# Peptidase S1 domain-containing protein (cfi) in Danio rerio

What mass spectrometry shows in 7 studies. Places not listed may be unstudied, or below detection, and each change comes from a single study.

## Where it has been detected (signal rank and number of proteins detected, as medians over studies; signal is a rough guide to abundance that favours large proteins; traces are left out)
sperm — rank 440 of 4700 (1 study)
atrium — rank 1300 of 5300 (1 study)
ventricle — rank 1600 of 5000 (1 study)
embryo — rank 2200 of 7700 (1 study)
eye — rank 1600 of 2700 (1 study)
liver — rank 2600 of 5200 (1 study)
larva — rank 2900 of 6000 (1 study)
larval trunk — rank 3400 of 5700 (1 study)